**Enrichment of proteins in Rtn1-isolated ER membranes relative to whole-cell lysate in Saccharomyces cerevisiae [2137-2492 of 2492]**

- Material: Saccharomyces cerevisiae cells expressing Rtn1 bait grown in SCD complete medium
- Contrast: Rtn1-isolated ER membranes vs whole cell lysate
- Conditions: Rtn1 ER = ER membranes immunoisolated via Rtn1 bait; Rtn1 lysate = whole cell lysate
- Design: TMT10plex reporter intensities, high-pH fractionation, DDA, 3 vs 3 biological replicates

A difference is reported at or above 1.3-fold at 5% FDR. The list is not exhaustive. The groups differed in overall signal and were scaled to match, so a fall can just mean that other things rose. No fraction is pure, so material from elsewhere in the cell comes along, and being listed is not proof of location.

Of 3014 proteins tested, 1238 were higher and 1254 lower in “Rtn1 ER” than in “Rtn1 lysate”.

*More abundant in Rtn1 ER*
- NOP56, Nucleolar protein 56 [Q12460] — 1.6x
- PHO81, Phosphate system positive regulatory protein PHO81 [P17442] — 1.6x
- RPS6A, Small ribosomal subunit protein eS6A [P0CX37] — 1.6x
- STE11, Serine/threonine-protein kinase STE11 [P23561] — 1.6x
- YBP1, YAP1-binding protein 1 [P38315] — 1.6x
- RPS25B, Small ribosomal subunit protein eS25B [P0C0T4] — 1.6x
- GCN2, eIF-2-alpha kinase GCN2 [P15442] — 1.6x
- SCC2, Sister chromatid cohesion protein 2 [Q04002] — 1.6x
- SIN4, Mediator of RNA polymerase II transcription subunit 16 [P32259] — 1.6x
- RGC1, Regulator of the glycerol channel 1 [Q06108] — 1.6x
- SAP185, SIT4-associating protein SAP185 [P40856] — 1.6x
- SPA2, Protein SPA2 [P23201] — 1.6x
- SAC7, GTPase-activating protein SAC7 [P17121] — 1.6x
- SKT5, Chitin synthase regulator SKT5 [P34226] — 1.6x
- TAF1, Transcription initiation factor TFIID subunit 1 [P46677] — 1.6x
- SEC16, COPII coat assembly protein SEC16 [P48415] — 1.6x
- YAP1801, Clathrin coat assembly protein AP180A [P38856] — 1.6x
- PPZ1, Serine/threonine-protein phosphatase PP-Z1 [P26570] — 1.6x
- RRP3, ATP-dependent rRNA helicase RRP3 [P38712] — 1.6x
- AFG2, ATPase family gene 2 protein [P32794] — 1.6x
- SST2, Protein SST2 [P11972] — 1.6x
- DBP3, ATP-dependent RNA helicase DBP3 [P20447] — 1.6x
- LCL2, Long chronological lifespan protein 2 [Q08045] — 1.6x
- ATG7, Ubiquitin-like modifier-activating enzyme ATG7 [P38862] — 1.6x
- BUD7, Bud site selection protein 7 [Q08754] — 1.6x
- RAD2, DNA repair protein RAD2 [P07276] — 1.6x
- RAD53, Serine/threonine-protein kinase RAD53 [P22216] — 1.5x
- KIP2, Kinesin-like protein KIP2 [P28743] — 1.5x
- AMS1, Alpha-mannosidase [P22855] — 1.5x
- BIM1, Protein BIM1 [P40013] — 1.5x
- SKG3, Protein SKG3 [Q06315] — 1.5x
- SPO14, Phospholipase D1 [P36126] — 1.5x
- RAV2, Regulator of V-ATPase in vacuolar membrane protein 2 [Q03956] — 1.5x
- YLL032C, KH domain-containing protein YLL032C [Q07834] — 1.5x
- YCS4, Condensin complex subunit 1 [Q06156] — 1.5x
- CHC1, Clathrin heavy chain [P22137] — 1.5x
- UFD4, Ubiquitin fusion degradation protein 4 [P33202] — 1.5x
- CDC9, DNA ligase 1 [P04819] — 1.5x
- GYP5, GTPase-activating protein GYP5 [Q12344] — 1.5x
- BEM4, GTPase-GDP dissociation stimulator BEM4 [P39011] — 1.5x
- CCA1, CCA tRNA nucleotidyltransferase, mitochondrial [P21269] — 1.5x
- KIC1, Serine/threonine-protein kinase KIC1 [P38692] — 1.5x
- NUP53, Nucleoporin NUP53 [Q03790] — 1.5x
- YTA6, Probable 26S proteasome subunit YTA6 [P40328] — 1.5x
- BOI2, BEM1-interacting protein 2 [P39969] — 1.5x
- SPP41, Protein SPP41 [P38904] — 1.5x
- NDC80, Kinetochore protein NDC80 [P40460] — 1.5x
- MDR1, GTPase-activating protein GYP2 [P53258] — 1.5x
- YNL193W, Uncharacterized protein YNL193W [P53870] — 1.5x
- CDC24, Cell division control protein 24 [P11433] — 1.5x
- NUP133, Nucleoporin NUP133 [P36161] — 1.5x
- SWT1, Transcriptional protein SWT1 [Q12104] — 1.5x
- NAM9, Small ribosomal subunit protein uS4m [P27929] — 1.5x
- LST4, Protein LST4 [P34239] — 1.5x
- GYP7, GTPase-activating protein GYP7 [P48365] — 1.5x
- MPH1, ATP-dependent DNA helicase MPH1 [P40562] — 1.5x
- BBC1, Myosin tail region-interacting protein MTI1 [P47068] — 1.5x
- COG1, Conserved oligomeric Golgi complex subunit 1 [P53079] — 1.5x
- ATG20, Autophagy-related protein 20 [Q07528] — 1.5x
- MLH1, DNA mismatch repair protein MLH1 [P38920] — 1.5x
- APM1, AP-1 complex subunit mu-1-I [Q00776] — 1.5x
- KRE5, Killer toxin-resistance protein 5 [P22023] — 1.5x
- TRS31, Trafficking protein particle complex subunit 31 [Q03337] — 1.5x
- EBS1, Nonsense-mediated mRNA decay factor EBS1 [Q03466] — 1.5x
- RAD50, DNA repair protein RAD50 [P12753] — 1.5x
- RTP1, RNA polymerase II assembly factor RTP1 [Q12751] — 1.5x
- SIR3, Regulatory protein SIR3 [P06701] — 1.5x
- BUD3, Bud site selection protein 3 [P25558] — 1.5x
- MPM1, Mitochondrial peculiar membrane protein 1 [P40364] — 1.5x
- PKH3, Serine/threonine-protein kinase PKH3 [Q03306] — 1.5x
- GAT1, Transcriptional regulatory protein GAT1 [P43574] — 1.5x
- BUD4, Bud site selection protein 4 [P47136] — 1.5x
- DAP1, Damage response protein 1 [Q12091] — 1.5x
- SWI3, SWI/SNF complex subunit SWI3 [P32591] — 1.5x
- GAL11, Mediator of RNA polymerase II transcription subunit 15 [P19659] — 1.5x
- DNA2, DNA replication ATP-dependent helicase/nuclease DNA2 [P38859] — 1.5x
- COQ4, Ubiquinone biosynthesis protein COQ4, mitochondrial [O13525] — 1.5x
- KAR3, Kinesin-like protein KAR3 [P17119] — 1.5x
- AEP2, ATPase expression protein 2, mitochondrial [P22136] — 1.5x
- PEA2, Protein PEA2 [P40091] — 1.4x
- COR1, Cytochrome b-c1 complex subunit 1, mitochondrial [P07256] — 1.4x
- SMC6, Structural maintenance of chromosomes protein 6 [Q12749] — 1.4x
- VPS1, Vacuolar protein sorting-associated protein 1 [P21576] — 1.4x
- INO80, Chromatin-remodeling ATPase INO80 [P53115] — 1.4x
- GDE1, Glycerophosphocholine phosphodiesterase GDE1 [Q02979] — 1.4x
- BCK1, Serine/threonine-protein kinase BCK1/SLK1/SSP31 [Q01389] — 1.4x
- CUE3, RQC trigger complex subunit CUE3 [P53137] — 1.4x
- RTT101, Cullin-8 [P47050] — 1.4x
- QCR2, Cytochrome b-c1 complex subunit 2, mitochondrial [P07257] — 1.4x
- SOV1, Protein SOV1, mitochondrial [Q04748] — 1.4x
- UPC2, Sterol uptake control protein 2 [Q12151] — 1.4x
- AIM46, Altered inheritance of mitochondria protein 46, mitochondrial [P38885] — 1.4x
- DBP8, ATP-dependent RNA helicase DBP8 [P38719] — 1.4x
- ASF2, Anti-silencing protein 2 [P32448] — 1.4x
- RIM20, pH-response regulator protein palA/RIM20 [Q12033] — 1.4x
- ORC5, Origin recognition complex subunit 5 [P50874] — 1.4x
- RTC5, Restriction of telomere capping protein 5 [Q12108] — 1.4x
- MCD1, Sister chromatid cohesion protein 1 [Q12158] — 1.4x
- CSE1, Importin alpha re-exporter [P33307] — 1.4x
- GIN4, Serine/threonine-protein kinase GIN4 [Q12263] — 1.4x
- RRP12, Ribosomal RNA-processing protein 12 [Q12754] — 1.4x
- DYN1, Dynein heavy chain, cytoplasmic [P36022] — 1.4x
- TAF5, SAGA complex/transcription factor TFIID complex subunit TAF5 [P38129] — 1.4x
- AIM18, Altered inheritance of mitochondria protein 18, mitochondrial [P38884] — 1.4x
- KIN3, Serine/threonine-protein kinase KIN3 [P22209] — 1.4x
- YLL054C, Uncharacterized transcriptional regulatory protein YLL054C [Q12244] — 1.4x
- TRA1, SAGA complex/NuA4 acetyltransferase complex subunit TRA1 [P38811] — 1.4x
- YDL073W, UPF0592 protein YDL073W [Q07454] — 1.4x
- SDS24, Protein SDS24 [P38314] — 1.4x
- OSH7, Oxysterol-binding protein homolog 7 [P38755] — 1.4x
- PEX6, Peroxisomal ATPase PEX6 [P33760] — 1.4x
- BOI1, BEM1-interacting protein 1 [P38041] — 1.4x
- SKI3, Superkiller protein 3 [P17883] — 1.4x
- NOG1, Nucleolar GTP-binding protein 1 [Q02892] — 1.4x
- SGT1, Protein SGT1 [Q08446] — 1.4x
- PIF1, ATP-dependent DNA helicase PIF1 [P07271] — 1.4x
- ARO1, Pentafunctional AROM polypeptide [P08566] — 1.4x
- MSS51, Protein MSS51, mitochondrial [P32335] — 1.4x
- MET18, DNA repair/transcription protein MET18/MMS19 [P40469] — 1.4x
- DNM1, Dynamin-related protein DNM1 [P54861] — 1.4x
- KRE33, RNA cytidine acetyltransferase [P53914] — 1.4x
- RFC1, Replication factor C subunit 1 [P38630] — 1.4x
- IML2, Inclusion body clearance protein IML2 [P47031] — 1.4x
- VPS15, Serine/threonine-protein kinase VPS15 [P22219] — 1.4x
- ECM38, Glutathione hydrolase proenzyme [Q05902] — 1.4x
- MIP1, DNA polymerase gamma [P15801] — 1.4x
- IOC4, ISWI one complex protein 4 [Q04213] — 1.4x
- RMI1, RecQ-mediated genome instability protein 1 [Q02685] — 1.4x
- GIP3, GLC7-interacting protein 3 [Q03016] — 1.4x
- PKH1, Serine/threonine-protein kinase PKH1 [Q03407] — 1.4x
- RVS167, Reduced viability upon starvation protein 167 [P39743] — 1.4x
- GYP1, GTPase-activating protein GYP1 [Q08484] — 1.4x
- MOT1, TATA-binding protein-associated factor MOT1 [P32333] — 1.4x
- PDR1, Transcription factor PDR1 [P12383] — 1.4x
- YAP1802, Clathrin coat assembly protein AP180B [P53309] — 1.3x
- YGR237C, Uncharacterized protein YGR237C [P50089] — 1.3x
- KOG1, Target of rapamycin complex 1 subunit KOG1 [P38873] — 1.3x
- MRPL24, Large ribosomal subunit protein bL28m [P36525] — 1.3x
- CDC53, Cell division control protein 53 [Q12018] — 1.3x
- APS2, AP-2 complex subunit sigma [Q00381] — 1.3x
- SBE22, Protein SBE22 [P38814] — 1.3x
- SCC4, MAU2 chromatid cohesion factor homolog [P40090] — 1.3x
- PRI1, DNA primase small subunit [P10363] — 1.3x
- DOM34, Protein DOM34 [P33309] — 1.3x
- YPR022C, Zinc finger protein YPR022C [Q12139] — 1.3x
- VMA5, V-type proton ATPase subunit C [P31412] — 1.3x
- MDS3, Negative regulator of sporulation MDS3 [P53094] — 1.3x
- PSE1, Importin subunit beta-3 [P32337] — 1.3x
- MHP1, MAP-homologous protein 1 [P43638] — 1.3x
- CYK3, Cytokinesis protein 3 [Q07533] — 1.3x
- CCT3, T-complex protein 1 subunit gamma [P39077] — 1.3x
- SAC6, Fimbrin [P32599] — 1.3x
- NUP159, Nucleoporin NUP159 [P40477] — 1.3x
- IDH2, Isocitrate dehydrogenase [NAD] subunit 2, mitochondrial [P28241] — 1.3x
- MET14, Adenylyl-sulfate kinase [Q02196] — 1.3x
- PHO85, Cyclin-dependent protein kinase PHO85 [P17157] — 1.3x
- MRX12, MIOREX complex component 12 [P47084] — 1.3x
- PRP31, Pre-mRNA-processing factor 31 [P49704] — 1.3x
- RTC1, Restriction of telomere capping protein 1 [Q08281] — 1.3x
- DPH2, 2-(3-amino-3-carboxypropyl)histidine synthase subunit 2 [P32461] — 1.3x
- YPL150W, Putative serine/threonine-protein kinase YPL150W [Q12152] — 1.3x
- NIC96, Nucleoporin NIC96 [P34077] — 1.3x
- DBP6, ATP-dependent RNA helicase DBP6 [P53734] — 1.3x
- RNA14, mRNA 3'-end-processing protein RNA14 [P25298] — 1.3x
- GTT1, Glutathione S-transferase 1 [P40582] — 1.3x
- PRP28, Pre-mRNA-splicing ATP-dependent RNA helicase PRP28 [P23394] — 1.3x
- HSU1, Homocysteine/cysteine synthase [Q12198] — 1.3x
- SEA4, SEH-associated protein 4 [P38164] — 1.3x
- MSY1, Tyrosine--tRNA ligase, mitochondrial [P48527] — 1.3x
- SIZ1, E3 SUMO-protein ligase SIZ1 [Q04195] — 1.3x

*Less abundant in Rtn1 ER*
- RNH1, Ribonuclease H [Q04740] — 1.6x
- PBY1, Probable tubulin--tyrosine ligase PBY1 [P38254] — 1.6x
- SNF4, 5'-AMP-activated protein kinase subunit gamma [P12904] — 1.6x
- MEX67, mRNA export factor MEX67 [Q99257] — 1.6x
- MSC3, Meiotic sister-chromatid recombination protein 3 [Q05812] — 1.6x
- CAJ1, Protein CAJ1 [P39101] — 1.6x
- YNG2, Chromatin modification-related protein YNG2 [P38806] — 1.6x
- RRP7, Ribosomal RNA-processing protein 7 [P25368] — 1.6x
- ACF4, Assembly-complementing factor 4 [P47129] — 1.6x
- RPP0, Large ribosomal subunit protein uL10 [P05317] — 1.6x
- BUL1, Ubiquitin ligase-binding protein BUL1 [P48524] — 1.6x
- UBR1, E3 ubiquitin-protein ligase UBR1 [P19812] — 1.6x
- RAD52, DNA repair and recombination protein RAD52 [P06778] — 1.6x
- MMS2, Ubiquitin-conjugating enzyme variant MMS2 [P53152] — 1.6x
- SYO1, Synchronized import protein 1 [Q07395] — 1.6x
- GRX1, Glutaredoxin-1 [P25373] — 1.6x
- NAM2, Leucine--tRNA ligase, mitochondrial [P11325] — 1.6x
- BRE2, COMPASS component BRE2 [P43132] — 1.6x
- SSA1, Heat shock protein SSA1 [P10591] — 1.6x
- MSS116, ATP-dependent RNA helicase MSS116, mitochondrial [P15424] — 1.6x
- CDC12, Cell division control protein 12 [P32468] — 1.6x
- NFS1, Cysteine desulfurase, mitochondrial [P25374] — 1.6x
- ARP3, Actin-related protein 3 [P47117] — 1.6x
- FOL2, GTP cyclohydrolase 1 [P51601] — 1.6x
- UNG1, Uracil-DNA glycosylase [P12887] — 1.6x
- AIM17, Probable oxidoreductase AIM17 [P23180] — 1.6x
- URA8, CTP synthase 2 [P38627] — 1.6x
- DIM1, Dimethyladenosine transferase [P41819] — 1.6x
- PBP2, PAB1-binding protein 2 [P38151] — 1.6x
- VPS74, Vacuolar protein sorting-associated protein 74 [Q06385] — 1.6x
- RBA50, RNA polymerase II-associated protein RBA50 [Q04418] — 1.6x
- UTP6, U3 small nucleolar RNA-associated protein 6 [Q02354] — 1.6x
- HIS2, Histidinol-phosphatase [P38635] — 1.6x
- ERG7, Lanosterol synthase ERG7 [P38604] — 1.6x
- MLP1, Protein MLP1 [Q02455] — 1.6x
- CMD1, Calmodulin [P06787] — 1.6x
- CDC55, Protein phosphatase PP2A regulatory subunit B [Q00362] — 1.6x
- FRQ1, Calcium-binding protein NCS-1 [Q06389] — 1.6x
- CCT5, T-complex protein 1 subunit epsilon [P40413] — 1.6x
- SOK2, Protein SOK2 [P53438] — 1.6x
- SEC27, Coatomer subunit beta' [P41811] — 1.6x
- GPN2, GPN-loop GTPase 2 [Q08726] — 1.6x
- GPX2, Glutathione peroxidase-like peroxiredoxin 2 [P38143] — 1.6x
- MRPL11, Large ribosomal subunit protein uL10m [P36521] — 1.5x
- SEG2, Eisosome protein SEG2 [P34250] — 1.5x
- RPN7, 26S proteasome regulatory subunit RPN7 [Q06103] — 1.5x
- YGR111W, Uncharacterized protein YGR111W [P53265] — 1.5x
- KTI12, Protein KTI12 [P34253] — 1.5x
- CSR1, Phosphatidylinositol transfer protein CSR1 [Q06705] — 1.5x
- CHS5, Chitin biosynthesis protein CHS5 [Q12114] — 1.5x
- TRM3, tRNA (guanosine(18)-2'-O)-methyltransferase [Q07527] — 1.5x
- NIP7, 60S ribosome subunit biogenesis protein NIP7 [Q08962] — 1.5x
- MAD1, Spindle assembly checkpoint component MAD1 [P40957] — 1.5x
- GIS1, Transcriptional activator/repressor GIS1 [Q03833] — 1.5x
- YML131W, Uncharacterized membrane protein YML131W [Q03102] — 1.5x
- UTR4, Enolase-phosphatase E1 [P32626] — 1.5x
- YOR283W, Broad-specificity phosphatase YOR283W [Q12040] — 1.5x
- SKI2, Antiviral helicase SKI2 [P35207] — 1.5x
- YLR287C, Uncharacterized protein YLR287C [Q05881] — 1.5x
- TPT1, tRNA 2'-phosphotransferase [Q12272] — 1.5x
- SNU13, 13 kDa ribonucleoprotein-associated protein [P39990] — 1.5x
- PSP1, Protein PSP1 [P50896] — 1.5x
- ARP9, Actin-like protein ARP9 [Q05123] — 1.5x
- PLP2, Phosducin-like protein 2 [Q12017] — 1.5x
- UBP10, Ubiquitin carboxyl-terminal hydrolase 10 [P53874] — 1.5x
- ARP2, Actin-related protein 2 [P32381] — 1.5x
- RCN2, Regulator of calcineurin 2 [Q12044] — 1.5x
- HGH1, Protein HGH1 [P48362] — 1.5x
- CPA1, Carbamoyl phosphate synthase arginine-specific small chain [P07258] — 1.5x
- RPA135, DNA-directed RNA polymerase I subunit RPA135 [P22138] — 1.5x
- EUG1, Protein disulfide-isomerase EUG1 [P32474] — 1.5x
- ARD1, N-terminal acetyltransferase A complex catalytic subunit ARD1 [P07347] — 1.5x
- RBS1, RNA-binding suppressor of PAS kinase protein 1 [Q05672] — 1.5x
- SEC24, Protein transport protein SEC24 [P40482] — 1.5x
- ARC35, Actin-related protein 2/3 complex subunit 2 [P53731] — 1.5x
- CNA1, Serine/threonine-protein phosphatase 2B catalytic subunit A1 [P23287] — 1.5x
- PWP2, Periodic tryptophan protein 2 [P25635] — 1.5x
- YKL069W, Free methionine-R-sulfoxide reductase [P36088] — 1.5x
- NAM7, ATP-dependent helicase NAM7 [P30771] — 1.5x
- YRB2, Ran-specific GTPase-activating protein 2 [P40517] — 1.5x
- YMR090W, UPF0659 protein YMR090W [Q04304] — 1.5x
- FHL1, Pre-rRNA-processing protein FHL1 [P39521] — 1.5x
- VMA22, Vacuolar ATPase assembly protein VMA22 [P38784] — 1.5x
- CYC8, General transcriptional corepressor CYC8 [P14922] — 1.5x
- YDR222W, SVF1-like protein YDR222W [Q04925] — 1.5x
- NUP116, Nucleoporin NUP116/NSP116 [Q02630] — 1.5x
- PYK2, Pyruvate kinase 2 [P52489] — 1.5x
- ASH1, Transcriptional regulatory protein ASH1 [P34233] — 1.5x
- PHO4, Phosphate system positive regulatory protein PHO4 [P07270] — 1.5x
- POL12, DNA polymerase alpha subunit B [P38121] — 1.5x
- PTC1, Protein phosphatase 2C homolog 1 [P35182] — 1.5x
- MRPL38, Large ribosomal subunit protein uL14m [P35996] — 1.5x
- SNX3, Sorting nexin-3 [Q08826] — 1.5x
- SLA1, Actin cytoskeleton-regulatory complex protein SLA1 [P32790] — 1.5x
- DBP9, ATP-dependent RNA helicase DBP9 [Q06218] — 1.5x
- YHR202W, Uncharacterized protein YHR202W [P38887] — 1.5x
- FPR1, FK506-binding protein 1 [P20081] — 1.5x
- RMT2, Protein arginine N-methyltransferase 2 [Q03305] — 1.5x
- RPA49, DNA-directed RNA polymerase I subunit RPA49 [Q01080] — 1.5x
- PAH1, Phosphatidic acid phosphohydrolase 1 [P32567] — 1.5x
- RTT106, Histone chaperone RTT106 [P40161] — 1.5x
- RPL20A, Large ribosomal subunit protein eL20A [P0CX23] — 1.5x
- YLF2, Obg-like ATPase homolog [P38746] — 1.5x
- TEF1, Elongation factor 1-alpha [P02994] — 1.5x
- LSB3, LAS seventeen-binding protein 3 [P43603] — 1.5x
- RNR2, Ribonucleoside-diphosphate reductase small chain 1 [P09938] — 1.4x
- UBX5, UBX domain-containing protein 5 [Q06682] — 1.4x
- ALY2, Arrestin-related trafficking adapter 3 [P47029] — 1.4x
- MHT1, Homocysteine S-methyltransferase 1 [Q12525] — 1.4x
- ART10, Arrestin-related trafficking adapter 10 [P18634] — 1.4x
- SSU72, RNA polymerase II subunit A C-terminal domain phosphatase SSU72 [P53538] — 1.4x
- TAF12, SAGA complex/transcription factor TFIID complex subunit TAF12 [Q03761] — 1.4x
- NNF1, Kinetochore-associated protein NNF1 [P47149] — 1.4x
- CFT2, Cleavage factor two protein 2 [Q12102] — 1.4x
- COQ9, Ubiquinone biosynthesis protein COQ9, mitochondrial [Q05779] — 1.4x
- TUB3, Tubulin alpha-3 chain [P09734] — 1.4x
- EXG1, Glucan 1,3-beta-glucosidase I/II [P23776] — 1.4x
- MAF1, Repressor of RNA polymerase III transcription MAF1 [P41910] — 1.4x
- SPT6, Transcription elongation factor SPT6 [P23615] — 1.4x
- UTR1, NAD(+) kinase [P21373] — 1.4x
- LAT1, Dihydrolipoyllysine-residue acetyltransferase component of pyruvate dehydrogenase complex, mitochondrial [P12695] — 1.4x
- IBA57, Iron-sulfur cluster assembly factor IBA57, mitochondrial [P47158] — 1.4x
- YSH1, Endoribonuclease YSH1 [Q06224] — 1.4x
- TIF4631, Eukaryotic initiation factor 4F subunit p150 [P39935] — 1.4x
- CMS1, Protein CMS1 [Q07897] — 1.4x
- SPN1, Transcription factor SPN1 [Q06505] — 1.4x
- LAS21, GPI ethanolamine phosphate transferase 2 [P40367] — 1.4x
- OXP1, 5-oxoprolinase [P28273] — 1.4x
- ECM32, Putative ATP-dependent RNA helicase ECM32 [P32644] — 1.4x
- RAD1, DNA repair protein RAD1 [P06777] — 1.4x
- DBP7, ATP-dependent RNA helicase DBP7 [P36120] — 1.4x
- AGE2, ADP-ribosylation factor GTPase-activating protein effector protein 2 [P40529] — 1.4x
- GET3, ATPase GET3 [Q12154] — 1.4x
- PNO1, Pre-rRNA-processing protein PNO1 [Q99216] — 1.4x
- XRN1, 5'-3' exoribonuclease 1 [P22147] — 1.4x
- RIB1, GTP cyclohydrolase-2 [P38066] — 1.4x
- UBP15, Ubiquitin carboxyl-terminal hydrolase 15 [P50101] — 1.4x
- TAD1, tRNA-specific adenosine deaminase 1 [P53065] — 1.4x
- MRP51, Small ribosomal subunit protein bS1m [Q02950] — 1.4x
- NMA111, Pro-apoptotic serine protease NMA111 [P53920] — 1.4x
- CET1, mRNA-capping enzyme subunit beta [O13297] — 1.4x
- UME6, Transcriptional regulatory protein UME6 [P39001] — 1.4x
- CTR86, Ataxin-10 homolog [P25355] — 1.4x
- PUS4, tRNA pseudouridine synthase 4 [P48567] — 1.4x
- FAA1, Long-chain-fatty-acid--CoA ligase 1 [P30624] — 1.4x
- NOC3, Nucleolar complex-associated protein 3 [Q07896] — 1.4x
- GID8, GID complex subunit 8 [P40208] — 1.4x
- GDI1, Rab GDP-dissociation inhibitor [P39958] — 1.4x
- RNT1, Ribonuclease 3 [Q02555] — 1.4x
- HIS5, Histidinol-phosphate aminotransferase [P07172] — 1.4x
- SNF1, Carbon catabolite-derepressing protein kinase [P06782] — 1.4x
- CMK2, Calcium/calmodulin-dependent protein kinase II [P22517] — 1.4x
- POP5, Ribonuclease P/MRP protein subunit POP5 [P28005] — 1.4x
- COQ3, Ubiquinone biosynthesis O-methyltransferase, mitochondrial [P27680] — 1.4x
- RNR1, Ribonucleoside-diphosphate reductase large chain 1 [P21524] — 1.4x
- STE12, Protein STE12 [P13574] — 1.4x
- DCD1, Deoxycytidylate deaminase [P06773] — 1.4x
- YLR118C, Acyl-protein thioesterase 1 [Q12354] — 1.4x
- CLU1, Clustered mitochondria protein 1 [Q03690] — 1.4x
- GSP1, GTP-binding nuclear protein GSP1/CNR1 [P32835] — 1.3x
- EDC3, Enhancer of mRNA-decapping protein 3 [P39998] — 1.3x
- CFT1, Protein CFT1 [Q06632] — 1.3x
- RPN13, 26S proteasome regulatory subunit RPN13 [O13563] — 1.3x
- KEL3, Kelch repeat-containing protein 3 [Q08979] — 1.3x
- NOT3, General negative regulator of transcription subunit 3 [P06102] — 1.3x
- MAK5, ATP-dependent RNA helicase MAK5 [P38112] — 1.3x
- FSH3, Family of serine hydrolases 3 [Q99369] — 1.3x
- PTK2, Serine/threonine-protein kinase PTK2/STK2 [P47116] — 1.3x
- YOR022C, Probable phospholipase YOR022C, mitochondrial [Q12204] — 1.3x
- MLP2, Protein MLP2 [P40457] — 1.3x
- RRP5, rRNA biogenesis protein RRP5 [Q05022] — 1.3x
- ISM1, Isoleucine--tRNA ligase, mitochondrial [P48526] — 1.3x
- NPL4, Nuclear protein localization protein 4 [P33755] — 1.3x
- DCP1, mRNA-decapping enzyme subunit 1 [Q12517] — 1.3x
- UBP13, Ubiquitin carboxyl-terminal hydrolase 13 [P38187] — 1.3x
- MSW1, Tryptophan--tRNA ligase, mitochondrial [P04803] — 1.3x
- RRP8, 25S rRNA (adenine(645)-N(1))-methyltransferase [P38961] — 1.3x
- RAD3, General transcription and DNA repair factor IIH helicase subunit XPD/RAD3 [P06839] — 1.3x
- PSY4, Serine/threonine-protein phosphatase 4 regulatory subunit 2 [P38193] — 1.3x
- YVH1, Tyrosine-protein phosphatase YVH1 [Q02256] — 1.3x
- CLP1, mRNA cleavage and polyadenylation factor CLP1 [Q08685] — 1.3x
- RET3, Coatomer subunit zeta [P53600] — 1.3x
- YMR178W, Uncharacterized protein YMR178W [Q03219] — 1.3x
- SPB4, ATP-dependent rRNA helicase SPB4 [P25808] — 1.3x
- UBP2, Ubiquitin carboxyl-terminal hydrolase 2 [Q01476] — 1.3x
- UBA4, Adenylyltransferase and sulfurtransferase UBA4 [P38820] — 1.3x